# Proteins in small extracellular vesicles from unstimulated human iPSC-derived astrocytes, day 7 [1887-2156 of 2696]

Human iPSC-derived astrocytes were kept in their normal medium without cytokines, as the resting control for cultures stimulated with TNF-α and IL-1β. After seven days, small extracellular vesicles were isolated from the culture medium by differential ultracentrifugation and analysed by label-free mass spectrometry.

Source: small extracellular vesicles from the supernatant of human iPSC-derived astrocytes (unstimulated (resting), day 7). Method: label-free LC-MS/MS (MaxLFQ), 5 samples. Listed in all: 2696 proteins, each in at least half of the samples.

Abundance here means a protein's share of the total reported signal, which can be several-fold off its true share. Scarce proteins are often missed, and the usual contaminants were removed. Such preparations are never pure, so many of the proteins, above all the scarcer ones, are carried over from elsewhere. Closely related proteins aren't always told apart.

| symbol | protein | amount (ppm) | usual location |
| --- | --- | --- | --- |
| CDC42SE2 | CDC42 small effector protein 2 | 22 | cytoplasm and cytoskeleton |
| ELOB | Elongin-B | 22 | nucleus |
| COL5A2 | Collagen alpha-2(V) chain | 22 | secreted and extracellular space |
| DDX17 | Probable ATP-dependent RNA helicase DDX17 | 22 | nucleus and nucleolus |
| VANGL1 | Vang-like protein 1 | 22 | cell membrane |
| CIRBP | Cold-inducible RNA-binding protein | 22 |  |
| MAP2 | Microtubule-associated protein 2 | 22 | cytoplasm and cytoskeleton |
| EPB41 | Protein 4.1 | 22 | cytoplasm and cytoskeleton |
| ARHGAP29 | Rho GTPase-activating protein 29 | 22 |  |
| FNTA | Protein farnesyltransferase/geranylgeranyltransferase type-1 subunit alpha | 22 |  |
| VWA5A | von Willebrand factor A domain-containing protein 5A | 22 |  |
| PPIL3 | Peptidyl-prolyl cis-trans isomerase-like 3 | 21 |  |
| NEDD8 | Ubiquitin-like protein NEDD8 | 21 | nucleus |
| WASHC4 | WASH complex subunit 4 | 21 | early endosome |
| MTMR1 | Phosphatidylinositol-3-phosphate phosphatase MTMR1 | 21 | cell membrane and cytoplasm |
| IFIT5 | Interferon-induced protein with tetratricopeptide repeats 5 | 21 | cell projection and ruffle membrane |
| PMM2 | Phosphomannomutase 2 | 21 | cytoplasm |
| SLC26A2 | Sulfate transporter | 21 | cell membrane and apical cell membrane |
| GNG10/DNAJC25 | Guanine nucleotide-binding protein G(I)/G(S)/G(O) subunit gamma-10 | 21 | cell membrane |
| AMPD2 | AMP deaminase 2 | 21 |  |
| RELL1 | RELT-like protein 1 | 21 | cell membrane |
| FBLN5 | Fibulin-5 | 21 | secreted and extracellular space |
| ACSS3 | Acyl-CoA synthetase short-chain family member 3, mitochondrial | 21 | mitochondrion |
| CLASP1 | CLIP-associating protein 1 | 21 | cytoplasm and cytoskeleton |
| NEGR1 | Neuronal growth regulator 1 | 21 | cell membrane |
| SORBS2 | Sorbin and SH3 domain-containing protein 2 | 21 | cytoplasm and perinuclear region |
| HOOK3 | Protein Hook homolog 3 | 21 | cytoplasm and cytoskeleton |
| PCDH10 | Protocadherin-10 | 21 | cell membrane |
| ACAA1 | 3-ketoacyl-CoA thiolase, peroxisomal | 21 | peroxisome |
| PAK4 | Serine/threonine-protein kinase PAK 4 | 21 | cytoplasm |
| SLC16A3 | Monocarboxylate transporter 4 | 21 | cell membrane and basolateral cell membrane |
| PIEZO1 | Piezo-type mechanosensitive ion channel component 1 | 21 | endoplasmic reticulum and cell membrane |
| SLC19A1 | Reduced folate transporter | 21 | cell membrane and apical cell membrane |
| MLC1 | Membrane protein MLC1 | 21 | membrane and cell membrane |
| WDR20 | WD repeat-containing protein 20 | 21 | cytoplasm and nucleus |
| CTSB | Cathepsin B | 21 | lysosome and melanosome |
| TBC1D24 | TBC1 domain family member 24 | 21 | cell membrane and cytoplasm |
| HDAC6 | Protein deacetylase HDAC6 | 21 | cytoplasm and cytoskeleton |
| H2AZ2/H2AZ1 | Histone H2A.V | 20 | nucleus and chromosome |
| EPN2 | Epsin-2 | 20 | cytoplasm and cytoplasmic vesicle |
| ACTL6A | Actin-like protein 6A | 20 | nucleus |
| COL4A1 | Collagen alpha-1(IV) chain | 20 | secreted and extracellular space |
| PIP4K2C | Phosphatidylinositol 5-phosphate 4-kinase type-2 gamma | 20 | endoplasmic reticulum and cytoplasm |
| GCAT | 2-amino-3-ketobutyrate coenzyme A ligase, mitochondrial | 20 | mitochondrion and nucleus |
| SV2A | Synaptic vesicle glycoprotein 2A | 20 | presynapse and cytoplasmic vesicle |
| NHSL1 | NHS-like protein 1 | 20 |  |
| PEAK1 | Inactive tyrosine-protein kinase PEAK1 | 20 | cytoplasm and cytoskeleton |
| VPS16 | Vacuolar protein sorting-associated protein 16 homolog | 20 | late endosome membrane and lysosome |
| EDF1 | Endothelial differentiation-related factor 1 | 20 | cytoplasm and nucleus |
| SKIC8 | Superkiller complex protein 8 | 20 | nucleus and cytoplasm |
| ANP32A | Acidic leucine-rich nuclear phosphoprotein 32 family member A | 20 | nucleus and cytoplasm |
| UBA3 | NEDD8-activating enzyme E1 catalytic subunit | 20 |  |
| APOE | Apolipoprotein E | 20 | secreted and extracellular space |
| CD2AP | CD2-associated protein | 20 | cytoplasm and cytoskeleton |
| GFPT2 | Glutamine--fructose-6-phosphate aminotransferase [isomerizing] 2 | 20 |  |
| DRG1 | Developmentally-regulated GTP-binding protein 1 | 20 | nucleus and cytoplasm |
| GYG1 | Glycogenin-1 | 20 | cytoplasm and nucleus |
| DNPEP | Aspartyl aminopeptidase | 20 | cytoplasm |
| SHOC2 | Leucine-rich repeat protein SHOC-2 | 20 | cytoplasm and nucleus |
| RRM2B | Ribonucleoside-diphosphate reductase subunit M2 B | 20 | cytoplasm and nucleus |
| MRI1 | Methylthioribose-1-phosphate isomerase | 20 | nucleus and cytoplasm |
| ACVR2A | Activin receptor type-2A | 20 | cell membrane |
| SLC26A6 | Solute carrier family 26 member 6 | 20 | cell membrane and apical cell membrane |
| TTC1 | Tetratricopeptide repeat protein 1 | 20 |  |
| GFRA1 | GDNF family receptor alpha-1 | 20 | cell membrane and Golgi |
| STRN3 | Striatin-3 | 20 | cytoplasm and membrane |
| LZTS1 | Leucine zipper putative tumor suppressor 1 | 20 | cytoplasm and cell membrane |
| GMDS | GDP-mannose 4,6 dehydratase | 20 |  |
| PRXL2A | Peroxiredoxin-like 2A | 20 | cytoplasm and secreted |
| FAM171B | Protein FAM171B | 20 | cytoplasmic granule and membrane |
| MEMO1 | Protein MEMO1 | 20 |  |
| ARHGAP22 | Rho GTPase-activating protein 22 | 20 | cytoplasm and nucleus |
| SRPX2 | Sushi repeat-containing protein SRPX2 | 20 | secreted and cytoplasm |
| SEC23B | Protein transport protein Sec23B | 20 | cytoplasmic vesicle and copii-coated vesicle membrane |
| CIAPIN1 | Anamorsin | 20 | cytoplasm and nucleus |
| RPL35A | Large ribosomal subunit protein eL33 | 20 | cytoplasm |
| MAP2K1 | Dual specificity mitogen-activated protein kinase kinase 1 | 19 | cytoplasm and cytoskeleton |
| KIRREL3 | Kin of IRRE-like protein 3 | 19 | cell membrane and secreted |
| PPP1R16A | Protein phosphatase 1 regulatory subunit 16A | 19 | cell membrane |
| C2orf72 | Uncharacterized protein C2orf72 | 19 |  |
| TGFB1I1 | Transforming growth factor beta-1-induced transcript 1 protein | 19 | cell junction and focal adhesion |
| GABARAPL2 | Gamma-aminobutyric acid receptor-associated protein-like 2 | 19 | cytoplasmic vesicle and autophagosome |
| DHCR24 | Delta(24)-sterol reductase | 19 | endoplasmic reticulum and Golgi |
| AQP1 | Aquaporin-1 | 19 | cell membrane |
| NTM | Neurotrimin | 19 | cell membrane |
| LOX | Protein-lysine 6-oxidase | 19 | secreted and extracellular space |
| MAT2B | Methionine adenosyltransferase 2 subunit beta | 19 |  |
| ACADVL | Very long-chain specific acyl-CoA dehydrogenase, mitochondrial | 19 | mitochondrion |
| CHN1 | N-chimaerin | 19 |  |
| CYBRD1 | Plasma membrane ascorbate-dependent reductase CYBRD1 | 19 | cell membrane and apical cell membrane |
| TBCE | Tubulin-specific chaperone E | 19 | cytoplasm and cytoskeleton |
| BZW2 | eIF5-mimic protein 1 | 19 | cytoplasm |
| UAP1 | UDP-N-acetylhexosamine pyrophosphorylase | 19 | cytoplasm and cytosol |
| HNRNPDL | Heterogeneous nuclear ribonucleoprotein D-like | 19 | nucleus and cytoplasm |
| IGDCC4 | Immunoglobulin superfamily DCC subclass member 4 | 19 | cell membrane |
| SLC23A2 | Solute carrier family 23 member 2 | 19 | cell membrane |
| AKAP5 | A-kinase anchor protein 5 | 19 | postsynaptic recycling endosome membrane and cell projection |
| SRP54 | Signal recognition particle subunit SRP54 | 19 | nucleus and cytoplasm |
| VAC14 | Protein VAC14 homolog | 19 | endosome membrane and microsome membrane |
| DVL2 | Segment polarity protein dishevelled homolog DVL-2 | 19 | cell membrane and cytoplasm |
| CEP55 | Centrosomal protein of 55 kDa | 19 | cytoplasm and cytoskeleton |
| ARMT1 | Damage-control phosphatase ARMT1 | 19 |  |
| APLP2 | Amyloid beta precursor like protein 2 | 19 | cell membrane and nucleus |
| FZD1 | Frizzled-1 | 19 | cell membrane |
| HBS1L | HBS1-like protein | 19 | cytoplasm |
| HEATR5A | HEAT repeat-containing protein 5A | 19 |  |
| TMEM192 | Transmembrane protein 192 | 19 | lysosome and late endosome |
| GGH | Gamma-glutamyl hydrolase | 19 | secreted and extracellular space |
| COPS8 | COP9 signalosome complex subunit 8 | 18 | cytoplasm and nucleus |
| IRS2 | Insulin receptor substrate 2 | 18 | cytoplasm and cytosol |
| SPPL2B | Signal peptide peptidase-like 2B | 18 | cell membrane and Golgi |
| TMEM30A | Cell cycle control protein 50A | 18 | membrane and cell membrane |
| RILPL1 | RILP-like protein 1 | 18 | cytoplasm and cytosol |
| WASL | Actin nucleation-promoting factor WASL | 18 | cytoplasm and cytoskeleton |
| CCDC124 | Coiled-coil domain-containing protein 124 | 18 | cytoplasm and cytoskeleton |
| NRBP1 | Nuclear receptor-binding protein | 18 | cytoplasm and cell cortex |
| SET/SETSIP | Protein SET | 18 | cytoplasm and cytosol |
| MGRN1 | E3 ubiquitin-protein ligase MGRN1 | 18 | early endosome and cytoplasm |
| C1QBP | Complement component 1 Q subcomponent-binding protein, mitochondrial | 18 | mitochondrion and nucleus |
| CASKIN2 | Caskin-2 | 18 | cytoplasm |
| STK39 | STE20/SPS1-related proline-alanine-rich protein kinase | 18 | cytoplasm and nucleus |
| AAK1 | AP2-associated protein kinase 1 | 18 | cell membrane and membrane |
| BPGM | Bisphosphoglycerate mutase | 18 |  |
| VAMP7 | Vesicle-associated membrane protein 7 | 18 | cytoplasmic vesicle and secretory vesicle membrane |
| SRSF3 | Serine/arginine-rich splicing factor 3 | 18 | nucleus and cytoplasm |
| ARHGEF1 | Rho guanine nucleotide exchange factor 1 | 18 | cytoplasm and membrane |
| HRH1 | Histamine H1 receptor | 18 | cell membrane |
| TICAM2/TMED7 | TIR domain-containing adapter molecule 2 | 18 | cytoplasm and Golgi |
| ARHGEF6 | Rho guanine nucleotide exchange factor 6 | 18 | cell projection and lamellipodium |
| SARM1 | NAD(+) hydrolase SARM1 | 18 | cytoplasm and cell projection |
| SNX4 | Sorting nexin-4 | 18 | early endosome membrane |
| OGA | Protein O-GlcNAcase | 18 | nucleus and cytoplasm |
| PAWR | PRKC apoptosis WT1 regulator protein | 18 | cytoplasm and nucleus |
| GSK3A | Glycogen synthase kinase-3 alpha | 18 |  |
| PLD2 | Phospholipase D2 | 18 | cell membrane |
| PRKRA | Interferon-inducible double-stranded RNA-dependent protein kinase activator A | 18 | cytoplasm and perinuclear region |
| BAG3 | BAG family molecular chaperone regulator 3 | 18 | nucleus and cytoplasm |
| TAB1 | TGF-beta-activated kinase 1 and MAP3K7-binding protein 1 | 17 | cytoplasm and cytosol |
| NCDN | Neurochondrin | 17 | cytoplasm and cytosol |
| ATL1 | Atlastin-1 | 17 | endoplasmic reticulum and Golgi |
| AP1S2 | AP-1 complex subunit sigma-2 | 17 | Golgi and cytoplasmic vesicle membrane |
| CBS | Cystathionine beta-synthase | 17 | cytoplasm and nucleus |
| DMGDH | Dimethylglycine dehydrogenase, mitochondrial | 17 | mitochondrion |
| CHRDL1 | Chordin-like protein 1 | 17 | secreted |
| COMMD3 | COMM domain-containing protein 3 | 17 | cytoplasm and nucleus |
| UBFD1 | Ubiquitin domain-containing protein UBFD1 | 17 |  |
| TIMP2 | Metalloproteinase inhibitor 2 | 17 | secreted |
| DTD1 | D-aminoacyl-tRNA deacylase 1 | 17 | nucleus and cytoplasm |
| SEMA3A | Semaphorin-3A | 17 | secreted |
| CPXM1 | Probable carboxypeptidase X1 | 17 | secreted |
| TBC1D9B | TBC1 domain family member 9B | 17 | membrane |
| CBL | E3 ubiquitin-protein ligase CBL | 17 | cytoplasm and cell membrane |
| KCNMA1 | Calcium-activated potassium channel subunit alpha-1 | 17 | cell membrane |
| GATD1 | Glutamine amidotransferase-like class 1 domain-containing protein 1 | 17 | secreted and early endosome |
| CADM2 | Cell adhesion molecule 2 | 17 | cell membrane and synapse |
| DDT/DDTL | D-dopachrome decarboxylase | 17 | cytoplasm |
| NUDT10/NUDT11 | Diphosphoinositol polyphosphate phosphohydrolase 3-alpha | 17 | cytoplasm |
| CORO2B | Coronin-2B | 17 | cytoplasm and cytoskeleton |
| SSBP1 | Single-stranded DNA-binding protein, mitochondrial | 17 | mitochondrion |
| PCBD1 | Pterin-4-alpha-carbinolamine dehydratase | 17 | cytoplasm and nucleus |
| NTPCR | Cancer-related nucleoside-triphosphatase | 17 |  |
| SDC3 | Syndecan-3 | 17 | cell membrane |
| OLFML2A | Olfactomedin-like protein 2A | 17 | secreted |
| DAB2 | Disabled homolog 2 | 17 | cytoplasm and cytoplasmic vesicle |
| ADCY6 | Adenylate cyclase type 6 | 17 | cell membrane and cell projection |
| NMT1 | Glycylpeptide N-tetradecanoyltransferase 1 | 17 | cytoplasm and cytosol |
| PAG1 | Phosphoprotein associated with glycosphingolipid-enriched microdomains 1 | 17 | cell membrane |
| MRAS | Ras-related protein M-Ras | 17 | cell membrane |
| CUL4B | Cullin-4B | 17 | cytoplasm and nucleus |
| FXR1 | RNA-binding protein FXR1 | 17 | cytoplasm and cytoplasmic ribonucleoprotein granule |
| DIRAS2 | GTP-binding protein Di-Ras2 | 16 | cell membrane |
| LMBRD1 | Lysosomal cobalamin transport escort protein LMBD1 | 16 | endoplasmic reticulum and lysosome |
| DISP2 | Protein dispatched homolog 2 | 16 | membrane |
| RHPN2 | Rhophilin-2 | 16 | cytoplasm and perinuclear region |
| CALCRL | Calcitonin gene-related peptide type 1 receptor | 16 | cell membrane |
| TECR | Very-long-chain enoyl-CoA reductase | 16 | endoplasmic reticulum |
| SLC25A5 | ADP/ATP translocase 2 | 16 | mitochondrion and membrane |
| SYTL2 | Synaptotagmin-like protein 2 | 16 | cytoplasm and cell membrane |
| PELI1 | E3 ubiquitin-protein ligase pellino homolog 1 | 16 | chromosome |
| ART3 | Ecto-ADP-ribosyltransferase 3 | 16 | cell membrane |
| PCDH18 | Protocadherin-18 | 16 | cell membrane |
| CS | Citrate synthase, mitochondrial | 16 | mitochondrion |
| DHCR7 | 7-dehydrocholesterol reductase | 16 | endoplasmic reticulum |
| STT3A | Dolichyl-diphosphooligosaccharide--protein glycosyltransferase subunit STT3A | 16 | endoplasmic reticulum |
| TAOK3 | Serine/threonine-protein kinase TAO3 | 16 | cytoplasm and cell membrane |
| CC2D1B | Coiled-coil and C2 domain-containing protein 1B | 16 | nucleus |
| ENG | Endoglin | 16 | cell membrane |
| TMEM132D | Transmembrane protein 132D | 16 | membrane |
| FKBP2 | Peptidyl-prolyl cis-trans isomerase FKBP2 | 16 | endoplasmic reticulum |
| MBOAT7 | Membrane-bound acylglycerophosphatidylinositol O-acyltransferase MBOAT7 | 16 | endoplasmic reticulum |
| HP1BP3 | Heterochromatin protein 1-binding protein 3 | 16 | nucleus and chromosome |
| TRMT112 | Multifunctional methyltransferase subunit TRM112-like protein | 16 | nucleus and nucleoplasm |
| MMS19 | MMS19 nucleotide excision repair protein homolog | 16 | nucleus and cytoplasm |
| PRDX3 | Thioredoxin-dependent peroxide reductase, mitochondrial | 16 | mitochondrion and cytoplasm |
| MSI1 | RNA-binding protein Musashi homolog 1 | 16 | cytoplasm and nucleus |
| DCTN5 | Dynactin subunit 5 | 16 | cytoplasm and cytoskeleton |
| CNNM4 | Metal transporter CNNM4 | 16 | cell membrane |
| RBBP4 | Histone-binding protein RBBP4 | 16 | nucleus and chromosome |
| DNM1L | Dynamin-1-like protein | 16 | cytoplasm and cytosol |
| BICD1 | Protein bicaudal D homolog 1 | 16 | Golgi |
| ARL1 | ADP-ribosylation factor-like protein 1 | 16 | Golgi and membrane |
| PTPN14 | Tyrosine-protein phosphatase non-receptor type 14 | 16 | cytoplasm and cytoskeleton |
| ARHGEF2 | Rho guanine nucleotide exchange factor 2 | 16 | cytoplasm and cytoskeleton |
| MTR | Methionine synthase | 16 | cytoplasm |
| IGF2BP1 | Insulin-like growth factor 2 mRNA-binding protein 1 | 16 | nucleus and cytoplasm |
| ARHGEF12 | Rho guanine nucleotide exchange factor 12 | 16 | cytoplasm and membrane |
| SMURF2 | E3 ubiquitin-protein ligase SMURF2 | 16 | nucleus and cytoplasm |
| GTPBP1 | GTP-binding protein 1 | 16 | cytoplasm |
| PLEKHA7 | Pleckstrin homology domain-containing family A member 7 | 16 | cell junction and adherens junction |
| METAP1 | Methionine aminopeptidase 1 | 16 | cytoplasm |
| NETO2 | Neuropilin and tolloid-like protein 2 | 16 | membrane |
| DNAJB11 | DnaJ homolog subfamily B member 11 | 16 | endoplasmic reticulum |
| QPRT | Nicotinate-nucleotide pyrophosphorylase [carboxylating] | 16 |  |
| DCTD | Deoxycytidylate deaminase | 15 |  |
| ATP6V1F | V-type proton ATPase subunit F | 15 | cytoplasmic vesicle and secretory vesicle |
| CLCN7 | H(+)/Cl(-) exchange transporter 7 | 15 | lysosome |
| RAB3GAP1 | Rab3 GTPase-activating protein catalytic subunit | 15 | cytoplasm and endoplasmic reticulum |
| FBN1 | Fibrillin-1 | 15 | secreted and extracellular space |
| TAF15 | TATA-binding protein-associated factor 2N | 15 | nucleus and cytoplasm |
| CDK5 | Cyclin-dependent kinase 5 | 15 | cytoplasm and nucleus |
| RACGAP1 | Rac GTPase-activating protein 1 | 15 | nucleus and cytoplasm |
| PCSK5 | Proprotein convertase subtilisin/kexin type 5 | 15 | secreted and endomembrane system |
| DERA | Deoxyribose-phosphate aldolase | 15 | cytoplasm and cytoplasmic granule |
| CUL2 | Cullin-2 | 15 | nucleus |
| SMC4 | Structural maintenance of chromosomes protein 4 | 15 | nucleus and cytoplasm |
| MAPKAP1 | Target of rapamycin complex 2 subunit MAPKAP1 | 15 | cell membrane and endoplasmic reticulum |
| CIAO2B | Cytosolic iron-sulfur assembly component 2B | 15 | nucleus and cytoplasm |
| SLC4A2 | Anion exchange protein 2 | 15 | apical cell membrane and basolateral cell membrane |
| MOB3A | MOB kinase activator 3A | 15 |  |
| BUB3 | Mitotic checkpoint protein BUB3 | 15 | nucleus and chromosome |
| NLGN3 | Neuroligin-3 | 15 | cell membrane and synapse |
| PCDH17 | Protocadherin-17 | 15 | cell membrane |
| UBE2Z | Ubiquitin-conjugating enzyme E2 Z | 15 | cytoplasm and nucleus |
| SORBS3 | Vinexin | 15 | cell junction and cytoplasm |
| ERBB4 | Receptor tyrosine-protein kinase erbB-4 | 15 | cell membrane and nucleus |
| TTN | Titin | 15 | cytoplasm and nucleus |
| ACAT1 | Acetyl-CoA acetyltransferase, mitochondrial | 15 | mitochondrion |
| GRK5 | G protein-coupled receptor kinase 5 | 15 | cytoplasm and nucleus |
| MALT1 | Mucosa-associated lymphoid tissue lymphoma translocation protein 1 | 15 | cytoplasm and perinuclear region |
| GRK6 | G protein-coupled receptor kinase 6 | 15 | membrane |
| CDH4 | Cadherin-4 | 15 | cell membrane |
| SH3GLB2 | Endophilin-B2 | 15 | cytoplasm |
| SCYL1 | N-terminal kinase-like protein | 15 | cytoplasm and cytoskeleton |
| SRR | Serine racemase | 15 |  |
| CLSTN1 | Calsyntenin-1 | 15 | postsynaptic cell membrane and endoplasmic reticulum |
| AAMDC | Mth938 domain-containing protein | 15 | cytoplasm |
| ARHGAP18 | Rho GTPase-activating protein 18 | 15 | cytoplasm |
| EEF1E1 | Eukaryotic translation elongation factor 1 epsilon-1 | 14 | cytoplasm and cytosol |
| KIAA1549 | UPF0606 protein KIAA1549 | 14 | membrane and cell projection |
| CORO1A | Coronin-1A | 14 | cytoplasm and cytoskeleton |
| LRRC15 | Leucine-rich repeat-containing protein 15 | 14 | cell membrane |
| TRAF7 | E3 ubiquitin-protein ligase TRAF7 | 14 | cytoplasmic vesicle and cytoplasm |
| GMPR2 | GMP reductase 2 | 14 |  |
| AIP | AH receptor-interacting protein | 14 | cytoplasm |
| CORO7 | Coronin-7 | 14 | Golgi and cytoplasmic vesicle |
| GULP1 | PTB domain-containing engulfment adapter protein 1 | 14 | cytoplasm |
| EPB41L4A | Band 4.1-like protein 4A | 14 | cytoplasm and cytoskeleton |
| VPS33A | Vacuolar protein sorting-associated protein 33A | 14 | cytoplasmic vesicle and late endosome membrane |
| PITHD1 | PITH domain-containing protein 1 | 14 | cytoplasm |
| PGAP6 | Post-GPI attachment to proteins factor 6 | 14 | cell membrane and lysosome |
| BST2 | Bone marrow stromal antigen 2 | 14 | Golgi and cell membrane |
| GIT1 | ARF GTPase-activating protein GIT1 | 14 | cytoplasm and synapse |
| REXO2 | Oligoribonuclease, mitochondrial | 14 | mitochondrion and cytoplasm |
| HEXB | Beta-hexosaminidase subunit beta | 14 | lysosome and cytoplasmic vesicle |
| CDC42EP1 | Cdc42 effector protein 1 | 14 | endomembrane system and cytoplasm |
| CAMK2G | Calcium/calmodulin-dependent protein kinase type II subunit gamma | 14 | sarcoplasmic reticulum membrane |
| RAB3GAP2 | Rab3 GTPase-activating protein non-catalytic subunit | 14 | cytoplasm and endoplasmic reticulum |
| KIF3A | Kinesin-like protein KIF3A | 14 | cytoplasm and cytoskeleton |
| PLSCR1 | Phospholipid scramblase 1 | 14 | cell membrane and nucleus |
| LSAMP | Limbic system-associated membrane protein | 14 | cell membrane |